Title: Uncharacterized protein (CPNE1) in Gallus gallus [F1NKY6]

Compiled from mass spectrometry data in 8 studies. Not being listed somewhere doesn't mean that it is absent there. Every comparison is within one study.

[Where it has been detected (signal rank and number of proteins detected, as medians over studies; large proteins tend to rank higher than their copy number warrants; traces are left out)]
bursa of Fabricius (Gallus gallus with Reticuloendotheliosis virus) [#340 of 5600 (1 study)]
DT40 cells [#720 of 6100 (1 study)]
chondrogenic micromass culture [#1000 of 5900 (1 study)]
midbrain [#1100 of 5800 (1 study)]
liver [#1500 of 5300 (1 study)]
brain [#2200 of 6300 (1 study)]

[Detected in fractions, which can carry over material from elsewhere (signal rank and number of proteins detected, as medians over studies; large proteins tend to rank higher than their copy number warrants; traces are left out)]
DT40 cells, chromatin [#1200 of 4200 (1 study)]

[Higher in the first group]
day 15 vs day 1 of chondrogenic culture [chondrogenic micromass cultures from chicken embryonic limb bud chondroprogenitor cells]: 2.3x (n=3)
day 6 vs day 1 of chondrogenic culture [chondrogenic micromass cultures from chicken embryonic limb bud chondroprogenitor cells]: 2.6x (n=3)

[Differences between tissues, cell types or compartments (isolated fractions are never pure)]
migrasomes (collagen) vs cell body [Gallus gallus embryo cells]: 1.7x higher (n=3)